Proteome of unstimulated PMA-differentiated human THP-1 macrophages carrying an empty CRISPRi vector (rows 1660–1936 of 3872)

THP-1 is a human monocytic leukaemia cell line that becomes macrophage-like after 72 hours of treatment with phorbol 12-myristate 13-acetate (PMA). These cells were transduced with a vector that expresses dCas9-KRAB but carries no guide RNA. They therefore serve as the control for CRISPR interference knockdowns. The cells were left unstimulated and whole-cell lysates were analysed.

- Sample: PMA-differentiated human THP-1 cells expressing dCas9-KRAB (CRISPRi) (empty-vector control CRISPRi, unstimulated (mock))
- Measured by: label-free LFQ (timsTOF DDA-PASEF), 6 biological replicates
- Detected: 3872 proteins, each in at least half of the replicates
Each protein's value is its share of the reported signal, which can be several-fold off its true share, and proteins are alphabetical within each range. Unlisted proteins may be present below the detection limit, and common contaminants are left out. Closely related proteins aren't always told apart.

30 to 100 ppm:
Gene name	Accession
AARS2	Q5JTZ9
ABCD3	P28288
ABCF1	Q8NE71
ABHD16A	O95870
ACOT7	O00154
ACOT8	O14734
ACOT9	Q9Y305
ACSL5	Q9ULC5
ADSL	P30566
ANXA7	P20073
AP1S2	P56377
AP2S1	P53680
APOO	Q9BUR5
APOOL	Q6UXV4
APP	P05067
ARFGAP2	Q8N6H7
ARHGAP30	Q7Z6I6
ARHGEF1	Q92888
ATAD1	Q8NBU5
ATG3	Q9NT62
ATOX1	O00244
ATP6V0A1	Q93050
ATP6V1C1	P21283
ATP6V1F	Q16864
ATXN10	Q9UBB4
BAG2	O95816
BAX	Q07812
BAZ1B	Q9UIG0
BCAT1	P54687
BRCC3	P46736
BRK1	Q8WUW1
BST1	Q10588
C10orf67	Q8IYJ2
CAD	P27708
CCDC124	Q96CT7
CD14	P08571
CD74	P04233
CDC73	Q6P1J9
CDK1	P06493
CDKN2AIP	Q9NXV6
CEBPB	P17676
CEBPZ	Q03701
CENPF	P49454
CHAF1A	Q13111
CHKB	Q9Y259
CHMP4B	Q9H444
CLNS1A	P54105
CLPB	Q9H078
CLPTM1	O96005
CLPTM1L	Q96KA5
COA6	Q5JTJ3
COPS2	P61201
CPNE2	Q96FN4
CPPED1	Q9BRF8
CRK	P46108
CSNK2A1/CSNK2A3	P68400
CSTF3	Q12996
CTBP1	Q13363
CTNNA1	P35221
CYBC1	Q9BQA9
CYTH4	Q9UIA0
DDX23	Q9BUQ8
DDX3Y	O15523
DNAJC7	Q99615
DNASE2	O00115
DOCK2	Q92608
DPY30	Q9C005
DRG1	Q9Y295
DUSP3	P51452
DYNC1I2	Q13409
ECHDC1	Q9NTX5
EDC4	Q6P2E9
EIF5B	O60841
EMC10	Q5UCC4
ERLIN1	O75477
EXOSC7	Q15024
EXOSC8	Q96B26
F8A1	P23610
FAM120A	Q9NZB2
FNDC3A	Q9Y2H6
FXN	Q16595
GABPA	Q06546
GADD45GIP1	Q8TAE8
GALK1	P51570
GALM	Q96C23
GATM	P50440
GCLC	P48506
GFUS	Q13630
GGACT	Q9BVM4
GGH	Q92820
GIT1	Q9Y2X7
GLUD2	P49448
GOLGA3	Q08378
GOLPH3	Q9H4A6
GOSR1	O95249
GPX4	P36969
GSTM1/GSTM4	P09488
GYG1	P46976
HEBP2	Q9Y5Z4
HGH1	Q9BTY7
HGS	O14964
HIBADH	P31937
HIBCH	Q6NVY1
HNRNPLL	Q8WVV9
HTATIP2	Q9BUP3
HTRA2	O43464
IDH1	O75874
IFT25	Q9Y547
ILVBL	A1L0T0
IPO4	Q8TEX9
IRGQ	Q8WZA9
ISOC2	Q96AB3
ITGA3	P26006
KGD4	P82909
LARP1	Q6PKG0
LIMA1	Q9UHB6
LLPH	Q9BRT6
LNPK	Q9C0E8
LPCAT2	Q7L5N7
LRRC8A	Q8IWT6
LSS	P48449
LUC7L3	O95232
LYN	P07948
LYPLAL1	Q5VWZ2
MAN1A1	P33908
MAP4	P27816
MAP4K4	O95819
MARS1	P56192
MAT2B	Q9NZL9
MFF	Q9GZY8
MFSD10	Q14728
MRPL11	Q9Y3B7
MRPL15	Q9P015
MRPL23	Q16540
MRPL37	Q9BZE1
MRPL9	Q9BYD2
MRPS18B	Q9Y676
MSMO1	Q15800
MTHFD1L	Q6UB35
MTX1	Q13505
MYCBP	Q99417
MYCBP2	O75592
NAA15	Q9BXJ9
NAE1	Q13564
NCEH1	Q6PIU2
NCOA5	Q9HCD5
NDUFA12	Q9UI09
NDUFB1	O75438
NDUFS6	O75380
NECAP2	Q9NVZ3
NIPSNAP1	Q9BPW8
NPLOC4	Q8TAT6
NPM3	O75607
NUDT3	O95989
NUFIP2	Q7Z417
NUP133	Q8WUM0
NUP35	Q8NFH5
NUP50	Q9UKX7
NUP54	Q7Z3B4
NUP62	P37198
NUP88	Q99567
OPA1	O60313
OSTM1	Q86WC4
OTUD4	Q01804
PAIP1	Q9H074
PAK1IP1	Q9NWT1
PAPSS1	O43252
PAXX	Q9BUH6
PC	P11498
PCK2	Q16822
PCYT1A	P49585
PDE12	Q6L8Q7
PFDN4	Q9NQP4
PFDN5	Q99471
PFDN6	O15212
PGP	A6NDG6
PHF5A	Q7RTV0
PHPT1	Q9NRX4
PI4K2A	Q9BTU6
PITPNB	P48739
PLIN2	Q99541
PLRG1	O43660
POLR1C	O15160
POP1	Q99575
PPIG	Q13427
PPM1G	O15355
PPP1CC	P36873
PPP2R5D	Q14738
PPP5C	P53041
PPP6C	O00743
PRKCD	Q05655
PRPF3	O43395
PRPF38A	Q8NAV1
PRPS2	P11908
PSIP1	O75475
PSMB10	P40306
PSMB5	P28074
PSMB7	Q99436
PTBP3	O95758
PTPN11	Q06124
PTPRE	P23469
PTPRJ	Q12913
PTTG1IP	P53801
PUM3	Q15397
PURB	Q96QR8
PYGB	P11216
RAB5B	P61020
RAB7B	Q96AH8
RABL3	Q5HYI8
RAD21	O60216
RALB	P11234
RASA1	P20936
RBM15	Q96T37
RBM28	Q9NW13
RCN2	Q14257
RDH11	Q8TC12
RFTN1	Q14699
RGCC	Q9H4X1
RGS10	O43665
RICTOR	Q6R327
RMDN3	Q96TC7
RPA1	P27694
RPE	Q96AT9
RPS27L	Q71UM5
RTCA	O00442
SART1	O43290
SBDS	Q9Y3A5
SCPEP1	Q9HB40
SEC24C	P53992
SEC62	Q99442
SEPHS1	P49903
SKIC8	Q9GZS3
SKP1	P63208
SLC30A1	Q9Y6M5
SLC43A3	Q8NBI5
SLC7A5	Q01650
SNW1	Q13573
SNX12	Q9UMY4
SNX5	Q9Y5X3
SPP1	P10451
SRP54	P61011
STRN	O43815
STX6	O43752
SUPT5H	O00267
SYK	P43405
TACC1	O75410
TBL3	Q12788
TCOF1	Q13428
TEX264	Q9Y6I9
TIMM8B	Q9Y5J9
TIPRL	O75663
TLR2	O60603
TMEM192	Q8IY95
TOMM34	Q15785
TPM2	P07951
TRIM25	Q14258
TRMT112	Q9UI30
TST	Q16762
TYMP	P19971
UBA2	Q9UBT2
UBA3	Q8TBC4
UBA7	P41226
UBE2V2	Q15819
UBXN6	Q9BZV1
UMPS	P11172
USP5	P45974
VAC14	Q08AM6
VIRMA	Q69YN4
VPS4B	O75351
WDR26	Q9H7D7
WDR74	Q6RFH5
WDR82	Q6UXN9
XPO7	Q9UIA9
YARS2	Q9Y2Z4
YLPM1	P49750
YTHDF2	Q9Y5A9
ZFR	Q96KR1